## DUF484 family protein (PP_5229), Pseudomonas putida

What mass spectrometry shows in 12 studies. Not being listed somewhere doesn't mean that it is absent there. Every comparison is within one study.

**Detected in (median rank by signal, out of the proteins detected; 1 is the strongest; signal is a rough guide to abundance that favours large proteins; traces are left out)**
cultured cells | rank 1200 of 2100 (12 studies, middle half 1100 to 1300)

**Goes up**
Pseudomonas putida KT2440 engineered strain 2595; 48 h vs 8 h in tubes: 2.3-fold (n=3)

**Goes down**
Pseudomonas putida KT2440 strain HGL0638 cultured in M9 glucose medium; isoprenol vs no isoprenol: 1.7-fold (n=3)
Pseudomonas putida KT2440 CRISPRi strains engineered for isoprenol production; CRISPRi PP_0814+PP_0815+PP_1506 vs control strain: 1.6-fold (n=3)